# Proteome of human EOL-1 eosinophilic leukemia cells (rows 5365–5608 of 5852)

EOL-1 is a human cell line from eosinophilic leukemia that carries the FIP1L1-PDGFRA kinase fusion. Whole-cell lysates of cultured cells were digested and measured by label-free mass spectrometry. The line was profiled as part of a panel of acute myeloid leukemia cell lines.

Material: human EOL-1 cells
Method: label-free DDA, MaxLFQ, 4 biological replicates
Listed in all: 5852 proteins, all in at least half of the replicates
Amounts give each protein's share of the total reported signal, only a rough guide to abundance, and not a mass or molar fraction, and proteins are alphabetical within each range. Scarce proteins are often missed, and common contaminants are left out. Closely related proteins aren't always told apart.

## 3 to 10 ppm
{"symbol": "ABCC1", "protein": "Multidrug resistance-associated protein 1"}
{"symbol": "AGTPBP1", "protein": "Cytosolic carboxypeptidase 1"}
{"symbol": "AHCYL2", "protein": "Adenosylhomocysteinase 3"}
{"symbol": "AHDC1", "protein": "Transcription factor Gibbin"}
{"symbol": "ALDH3B1", "protein": "Aldehyde dehydrogenase family 3 member B1"}
{"symbol": "ALG12", "protein": "Dol-P-Man:Man(7)GlcNAc(2)-PP-Dol alpha-1,6-mannosyltransferase"}
{"symbol": "ALKBH2", "protein": "DNA oxidative demethylase ALKBH2"}
{"symbol": "ALKBH3", "protein": "Alpha-ketoglutarate-dependent dioxygenase alkB homolog 3"}
{"symbol": "ALKBH8", "protein": "tRNA (carboxymethyluridine(34)-5-O)-methyltransferase ALKBH8"}
{"symbol": "AMD1", "protein": "S-adenosylmethionine decarboxylase proenzyme"}
{"symbol": "AMDHD2", "protein": "N-acetylglucosamine-6-phosphate deacetylase"}
{"symbol": "ANAPC10", "protein": "Anaphase-promoting complex subunit 10"}
{"symbol": "ANKRD46", "protein": "Ankyrin repeat domain-containing protein 46"}
{"symbol": "AP3M2", "protein": "AP-3 complex subunit mu-2"}
{"symbol": "ARHGAP11A", "protein": "Rho GTPase-activating protein 11A"}
{"symbol": "ASPM", "protein": "Abnormal spindle-like microcephaly-associated protein"}
{"symbol": "ATG101", "protein": "Autophagy-related protein 101"}
{"symbol": "ATG12", "protein": "Ubiquitin-like protein ATG12"}
{"symbol": "ATG2A", "protein": "Autophagy-related protein 2 homolog A"}
{"symbol": "ATG2B", "protein": "Autophagy-related protein 2 homolog B"}
{"symbol": "ATG4C", "protein": "Cysteine protease ATG4C"}
{"symbol": "ATXN7L3B", "protein": "Ataxin-7-like protein 3B"}
{"symbol": "BCL2L11", "protein": "Bcl-2-like protein 11"}
{"symbol": "BMP2K", "protein": "BMP-2-inducible protein kinase"}
{"symbol": "BOLA1", "protein": "BolA-like protein 1"}
{"symbol": "BPHL", "protein": "Serine hydrolase BPHL"}
{"symbol": "BST1", "protein": "ADP-ribosyl cyclase/cyclic ADP-ribose hydrolase 2"}
{"symbol": "C2orf69", "protein": "Mitochondrial protein C2orf69"}
{"symbol": "C6orf47", "protein": "Uncharacterized protein C6orf47"}
{"symbol": "CARNMT1", "protein": "Carnosine N-methyltransferase"}
{"symbol": "CD38", "protein": "ADP-ribosyl cyclase/cyclic ADP-ribose hydrolase 1"}
{"symbol": "CDCA3", "protein": "Cell division cycle-associated protein 3"}
{"symbol": "CDKN1B", "protein": "Cyclin-dependent kinase inhibitor 1B"}
{"symbol": "CDT1", "protein": "DNA replication factor Cdt1"}
{"symbol": "CENPS", "protein": "Centromere protein S"}
{"symbol": "CENPU", "protein": "Centromere protein U"}
{"symbol": "CFAP97", "protein": "Cilia- and flagella-associated protein 97"}
{"symbol": "CHST13", "protein": "Carbohydrate sulfotransferase 13"}
{"symbol": "CLCN3", "protein": "H(+)/Cl(-) exchange transporter 3"}
{"symbol": "CLEC12A", "protein": "C-type lectin domain family 12 member A"}
{"symbol": "CLGN", "protein": "Calmegin"}
{"symbol": "CLK2", "protein": "Dual specificity protein kinase CLK2"}
{"symbol": "CLN5", "protein": "Bis(monoacylglycero)phosphate synthase CLN5"}
{"symbol": "CNOT8", "protein": "CCR4-NOT transcription complex subunit 8"}
{"symbol": "CPQ", "protein": "Carboxypeptidase Q"}
{"symbol": "CRIPT", "protein": "Cysteine-rich PDZ-binding protein"}
{"symbol": "CSF2RA", "protein": "Granulocyte-macrophage colony-stimulating factor receptor subunit alpha"}
{"symbol": "CSNK1E", "protein": "Casein kinase I isoform epsilon"}
{"symbol": "CYTH1", "protein": "Cytohesin-1"}
{"symbol": "DCAF11", "protein": "DDB1- and CUL4-associated factor 11"}
{"symbol": "DDX19B", "protein": "ATP-dependent RNA helicase DDX19B"}
{"symbol": "DENND1A", "protein": "DENN domain-containing protein 1A"}
{"symbol": "DHTKD1", "protein": "2-oxoadipate dehydrogenase complex component E1"}
{"symbol": "DHX40", "protein": "Probable ATP-dependent RNA helicase DHX40"}
{"symbol": "DMAC2L", "protein": "ATP synthase subunit s, mitochondrial"}
{"symbol": "DNAJA4", "protein": "DnaJ homolog subfamily A member 4"}
{"symbol": "EAF1", "protein": "ELL-associated factor 1"}
{"symbol": "ELF2", "protein": "ETS-related transcription factor Elf-2"}
{"symbol": "ENG", "protein": "Endoglin"}
{"symbol": "EOGT", "protein": "EGF domain-specific O-linked N-acetylglucosamine transferase"}
{"symbol": "ERICH1", "protein": "Glutamate-rich protein 1"}
{"symbol": "FBXO45", "protein": "F-box/SPRY domain-containing protein 1"}
{"symbol": "FKBP7", "protein": "Peptidyl-prolyl cis-trans isomerase FKBP7"}
{"symbol": "FUT8", "protein": "Alpha-(1,6)-fucosyltransferase"}
{"symbol": "GID4", "protein": "Glucose-induced degradation protein 4 homolog"}
{"symbol": "GIPC1", "protein": "PDZ domain-containing protein GIPC1"}
{"symbol": "GLMP", "protein": "Glycosylated lysosomal membrane protein"}
{"symbol": "GLT8D1", "protein": "Glycosyltransferase 8 domain-containing protein 1"}
{"symbol": "GLTP", "protein": "Glycolipid transfer protein"}
{"symbol": "GPBP1L1", "protein": "Vasculin-like protein 1"}
{"symbol": "GTPBP3", "protein": "5-taurinomethyluridine-[tRNA] synthase subunit GTPB3, mitochondrial"}
{"symbol": "HELB", "protein": "DNA helicase B"}
{"symbol": "HJURP", "protein": "Holliday junction recognition protein"}
{"symbol": "HMX3", "protein": "Homeobox protein HMX3"}
{"symbol": "HSCB", "protein": "Iron-sulfur cluster co-chaperone protein HscB"}
{"symbol": "HSPG2", "protein": "Basement membrane-specific heparan sulfate proteoglycan core protein"}
{"symbol": "IBTK", "protein": "Inhibitor of Bruton tyrosine kinase"}
{"symbol": "ICAM2", "protein": "Intercellular adhesion molecule 2"}
{"symbol": "ICMT", "protein": "Protein-S-isoprenylcysteine O-methyltransferase"}
{"symbol": "IDUA", "protein": "Alpha-L-iduronidase"}
{"symbol": "IFRD2", "protein": "Interferon-related developmental regulator 2"}
{"symbol": "IL2RG", "protein": "Cytokine receptor common subunit gamma"}
{"symbol": "INO80", "protein": "Chromatin-remodeling ATPase INO80"}
{"symbol": "INO80E", "protein": "INO80 complex subunit E"}
{"symbol": "IQGAP3", "protein": "Ras GTPase-activating-like protein IQGAP3"}
{"symbol": "ITGB3", "protein": "Integrin beta-3"}
{"symbol": "JARID2", "protein": "Protein Jumonji"}
{"symbol": "KCTD18", "protein": "BTB/POZ domain-containing protein KCTD18"}
{"symbol": "KCTD5", "protein": "BTB/POZ domain-containing protein KCTD5"}
{"symbol": "KHDRBS3", "protein": "KH domain-containing, RNA-binding, signal transduction-associated protein 3"}
{"symbol": "KIF14", "protein": "Kinesin-like protein KIF14"}
{"symbol": "KIF18B", "protein": "Kinesin-like protein KIF18B"}
{"symbol": "KNL1", "protein": "Outer kinetochore KNL1 complex subunit KNL1"}
{"symbol": "KYAT1", "protein": "Kynurenine--oxoglutarate transaminase 1"}
{"symbol": "L3HYPDH", "protein": "Trans-3-hydroxy-L-proline dehydratase"}
{"symbol": "LARP1B", "protein": "La-related protein 1B"}
{"symbol": "LETMD1", "protein": "LETM1 domain-containing protein 1"}
{"symbol": "LIN54", "protein": "Protein lin-54 homolog"}
{"symbol": "LIN9", "protein": "Protein lin-9 homolog"}
{"symbol": "LPIN1", "protein": "Phosphatidate phosphatase LPIN1"}
{"symbol": "LRRC8A", "protein": "Volume-regulated anion channel subunit LRRC8A"}
{"symbol": "MACROH2A2", "protein": "Core histone macro-H2A.2"}
{"symbol": "MAN1B1", "protein": "Endoplasmic reticulum mannosyl-oligosaccharide 1,2-alpha-mannosidase"}
{"symbol": "MAP3K1", "protein": "Mitogen-activated protein kinase kinase kinase 1"}
{"symbol": "MCRIP2", "protein": "MAPK regulated corepressor interacting protein 2"}
{"symbol": "MED11", "protein": "Mediator of RNA polymerase II transcription subunit 11"}
{"symbol": "MED30", "protein": "Mediator of RNA polymerase II transcription subunit 30"}
{"symbol": "MED31", "protein": "Mediator of RNA polymerase II transcription subunit 31"}
{"symbol": "MEIS2", "protein": "Homeobox protein Meis2"}
{"symbol": "MLLT10", "protein": "Protein AF-10"}
{"symbol": "MRM2", "protein": "rRNA methyltransferase 2, mitochondrial"}
{"symbol": "MRS2", "protein": "Magnesium transporter MRS2 homolog, mitochondrial"}
{"symbol": "MSL3", "protein": "MSL complex subunit 3"}
{"symbol": "MTHFR", "protein": "Methylenetetrahydrofolate reductase (NADPH)"}
{"symbol": "MTHFSD", "protein": "Methenyltetrahydrofolate synthase domain-containing protein"}
{"symbol": "NAB2", "protein": "NGFI-A-binding protein 2"}
{"symbol": "NADK", "protein": "NAD kinase"}
{"symbol": "NANP", "protein": "N-acylneuraminate-9-phosphatase"}
{"symbol": "NCK2", "protein": "Cytoplasmic protein NCK2"}
{"symbol": "NDUFAF5", "protein": "Arginine-hydroxylase NDUFAF5, mitochondrial"}
{"symbol": "NFKB2", "protein": "Nuclear factor NF-kappa-B p100 subunit"}
{"symbol": "NHLRC3", "protein": "NHL repeat-containing protein 3"}
{"symbol": "NPRL3", "protein": "GATOR1 complex protein NPRL3"}
{"symbol": "NUDT18", "protein": "8-oxo-dGDP phosphatase NUDT18"}
{"symbol": "OGFOD3", "protein": "2-oxoglutarate and iron-dependent oxygenase domain-containing protein 3"}
{"symbol": "OSTM1", "protein": "Osteopetrosis-associated transmembrane protein 1"}
{"symbol": "OTUD7B", "protein": "OTU domain-containing protein 7B"}
{"symbol": "OXSM", "protein": "3-oxoacyl-[acyl-carrier-protein] synthase, mitochondrial"}
{"symbol": "PACC1", "protein": "Proton-activated chloride channel"}
{"symbol": "PARL", "protein": "Presenilin-associated rhomboid-like protein, mitochondrial"}
{"symbol": "PATJ", "protein": "InaD-like protein"}
{"symbol": "PDCL", "protein": "Phosducin-like protein"}
{"symbol": "PDK3", "protein": "[Pyruvate dehydrogenase (acetyl-transferring)] kinase isozyme 3, mitochondrial"}
{"symbol": "PEX1", "protein": "Peroxisomal ATPase PEX1"}
{"symbol": "PHF21A", "protein": "PHD finger protein 21A"}
{"symbol": "PIK3C2A", "protein": "Phosphatidylinositol 4-phosphate 3-kinase C2 domain-containing subunit alpha"}
{"symbol": "PKN2", "protein": "Serine/threonine-protein kinase N2"}
{"symbol": "PLEKHF1", "protein": "Pleckstrin homology domain-containing family F member 1"}
{"symbol": "POP5", "protein": "Ribonuclease P/MRP protein subunit POP5"}
{"symbol": "PPCDC", "protein": "Phosphopantothenoylcysteine decarboxylase"}
{"symbol": "PPP1R13B", "protein": "Apoptosis-stimulating of p53 protein 1"}
{"symbol": "PPP3CC", "protein": "Serine/threonine-protein phosphatase 2B catalytic subunit gamma isoform"}
{"symbol": "PPT2", "protein": "Lysosomal thioesterase PPT2"}
{"symbol": "PRDM10", "protein": "PR domain zinc finger protein 10"}
{"symbol": "PRDM2", "protein": "PR domain zinc finger protein 2"}
{"symbol": "PRR3", "protein": "Proline-rich protein 3"}
{"symbol": "PSMC3IP", "protein": "Homologous-pairing protein 2 homolog"}
{"symbol": "PTGFRN", "protein": "Prostaglandin F2 receptor negative regulator"}
{"symbol": "PUDP", "protein": "Pseudouridine-5'-phosphatase"}
{"symbol": "PXMP2", "protein": "Peroxisomal membrane protein 2"}
{"symbol": "RAB22A", "protein": "Ras-related protein Rab-22A"}
{"symbol": "RAB3A", "protein": "Ras-related protein Rab-3A"}
{"symbol": "RAB43", "protein": "Ras-related protein Rab-43"}
{"symbol": "RAD51C", "protein": "DNA repair protein RAD51 homolog 3"}
{"symbol": "RAD54B", "protein": "DNA repair and recombination protein RAD54B"}
{"symbol": "RANBP10", "protein": "Ran-binding protein 10"}
{"symbol": "RANBP6", "protein": "Ran-binding protein 6"}
{"symbol": "RANGRF", "protein": "Ran guanine nucleotide release factor"}
{"symbol": "RAPGEF1", "protein": "Rap guanine nucleotide exchange factor 1"}
{"symbol": "RBM23", "protein": "Probable RNA-binding protein 23"}
{"symbol": "RC3H1", "protein": "Roquin-1"}
{"symbol": "RNASEH1", "protein": "Ribonuclease H1"}
{"symbol": "RNPC3", "protein": "RNA-binding region-containing protein 3"}
{"symbol": "RP9", "protein": "Retinitis pigmentosa 9 protein"}
{"symbol": "SCLT1", "protein": "Sodium channel and clathrin linker 1"}
{"symbol": "SDHD", "protein": "Succinate dehydrogenase [ubiquinone] cytochrome b small subunit, mitochondrial"}
{"symbol": "SDR39U1", "protein": "Epimerase family protein SDR39U1"}
{"symbol": "SGSH", "protein": "N-sulphoglucosamine sulphohydrolase"}
{"symbol": "SIN3B", "protein": "Paired amphipathic helix protein Sin3b"}
{"symbol": "SIRT3", "protein": "NAD-dependent protein deacetylase sirtuin-3, mitochondrial"}
{"symbol": "SLC26A2", "protein": "Sulfate transporter"}
{"symbol": "SLC35A1", "protein": "CMP-sialic acid transporter"}
{"symbol": "SLC35B1", "protein": "Solute carrier family 35 member B1"}
{"symbol": "SMAD5", "protein": "Mothers against decapentaplegic homolog 5"}
{"symbol": "SMCR8", "protein": "Guanine nucleotide exchange protein SMCR8"}
{"symbol": "SNRNP48", "protein": "U11/U12 small nuclear ribonucleoprotein 48 kDa protein"}
{"symbol": "SNX4", "protein": "Sorting nexin-4"}
{"symbol": "SPATS2L", "protein": "SPATS2-like protein"}
{"symbol": "SPINT1", "protein": "Kunitz-type protease inhibitor 1"}
{"symbol": "SRXN1", "protein": "Sulfiredoxin-1"}
{"symbol": "SSBP4", "protein": "Single-stranded DNA-binding protein 4"}
{"symbol": "ST3GAL1", "protein": "CMP-N-acetylneuraminate-beta-galactosamide-alpha-2,3-sialyltransferase 1"}
{"symbol": "STAMBPL1", "protein": "AMSH-like protease"}
{"symbol": "STK11", "protein": "Serine/threonine-protein kinase STK11"}
{"symbol": "SULT1B1", "protein": "Sulfotransferase 1B1"}
{"symbol": "SURF1", "protein": "Surfeit locus protein 1"}
{"symbol": "SYNE2", "protein": "Nesprin-2"}
{"symbol": "TADA1", "protein": "Transcriptional adapter 1"}
{"symbol": "TAPT1", "protein": "Transmembrane anterior posterior transformation protein 1 homolog"}
{"symbol": "TBC1D17", "protein": "TBC1 domain family member 17"}
{"symbol": "TBCEL", "protein": "Tubulin-specific chaperone cofactor E-like protein"}
{"symbol": "TENT4B", "protein": "Terminal nucleotidyltransferase 4B"}
{"symbol": "TFDP1", "protein": "Transcription factor Dp-1"}
{"symbol": "TLR9", "protein": "Toll-like receptor 9"}
{"symbol": "TMEM120A", "protein": "Transmembrane protein 120A"}
{"symbol": "TMEM128", "protein": "Transmembrane protein 128"}
{"symbol": "TMEM164", "protein": "Transmembrane protein 164"}
{"symbol": "TMEM41B", "protein": "Transmembrane protein 41B"}
{"symbol": "TNFRSF10B", "protein": "Tumor necrosis factor receptor superfamily member 10B"}
{"symbol": "TOP3B", "protein": "DNA topoisomerase 3-beta-1"}
{"symbol": "TOR2A", "protein": "Torsin-2A"}
{"symbol": "TP53", "protein": "Cellular tumor antigen p53"}
{"symbol": "TPSAB1/TPSB2", "protein": "Tryptase alpha/beta-1"}
{"symbol": "TRIM13", "protein": "E3 ubiquitin-protein ligase TRIM13"}
{"symbol": "TRPV2", "protein": "Transient receptor potential cation channel subfamily V member 2"}
{"symbol": "TSEN15", "protein": "tRNA-splicing endonuclease subunit Sen15"}
{"symbol": "TSEN2", "protein": "tRNA-splicing endonuclease subunit Sen2"}
{"symbol": "TTC28", "protein": "Tetratricopeptide repeat protein 28"}
{"symbol": "TXNL4B", "protein": "Thioredoxin-like protein 4B"}
{"symbol": "TYROBP", "protein": "TYRO protein tyrosine kinase-binding protein"}
{"symbol": "UBR3", "protein": "E3 ubiquitin-protein ligase UBR3"}
{"symbol": "UCKL1", "protein": "Uridine-cytidine kinase-like 1"}
{"symbol": "UEVLD", "protein": "Ubiquitin-conjugating enzyme E2 variant 3"}
{"symbol": "UQCC4", "protein": "Ubiquinol-cytochrome c reductase complex assembly factor 4"}
{"symbol": "UQCC6", "protein": "Ubiquinol-cytochrome c reductase complex assembly factor 6"}
{"symbol": "VAMP4", "protein": "Vesicle-associated membrane protein 4"}
{"symbol": "WDR73", "protein": "Integrator complex assembly factor WDR73"}
{"symbol": "WDSUB1", "protein": "WD repeat, SAM and U-box domain-containing protein 1"}
{"symbol": "WDTC1", "protein": "WD and tetratricopeptide repeats protein 1"}
{"symbol": "XYLB", "protein": "Xylulose kinase"}
{"symbol": "YPEL5", "protein": "Protein yippee-like 5"}
{"symbol": "ZBED4", "protein": "Zinc finger BED domain-containing protein 4"}
{"symbol": "ZBTB14", "protein": "Zinc finger and BTB domain-containing protein 14"}
{"symbol": "ZBTB40", "protein": "Zinc finger and BTB domain-containing protein 40"}
{"symbol": "ZBTB7B", "protein": "Zinc finger and BTB domain-containing protein 7B"}
{"symbol": "ZBTB8OS", "protein": "Protein archease"}
{"symbol": "ZC3HAV1L", "protein": "Zinc finger CCCH-type antiviral protein 1-like"}
{"symbol": "ZDHHC13", "protein": "Palmitoyltransferase ZDHHC13"}
{"symbol": "ZDHHC20", "protein": "Palmitoyltransferase ZDHHC20"}
{"symbol": "ZFAND2B", "protein": "AN1-type zinc finger protein 2B"}
{"symbol": "ZKSCAN8", "protein": "Zinc finger protein with KRAB and SCAN domains 8"}
{"symbol": "ZMYND11", "protein": "Zinc finger MYND domain-containing protein 11"}
{"symbol": "ZNF121", "protein": "Zinc finger protein 121"}
{"symbol": "ZNF292", "protein": "Zinc finger protein 292"}
{"symbol": "ZNF511", "protein": "Zinc finger protein 511"}
{"symbol": "ZNF761", "protein": "Zinc finger protein 761"}
{"symbol": "ZNRF2", "protein": "E3 ubiquitin-protein ligase ZNRF2"}
{"symbol": "ZYG11B", "protein": "Protein zyg-11 homolog B"}

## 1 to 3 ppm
{"gene": "AKAP10", "protein": "A-kinase anchor protein 10, mitochondrial"}
{"gene": "CDK5RAP1", "protein": "Mitochondrial tRNA methylthiotransferase CDK5RAP1"}
{"gene": "DPCD", "protein": "Protein DPCD"}
{"gene": "KAT5", "protein": "Histone acetyltransferase KAT5"}
{"gene": "N4BP1", "protein": "NEDD4-binding protein 1"}
{"gene": "PLS1", "protein": "Plastin-1"}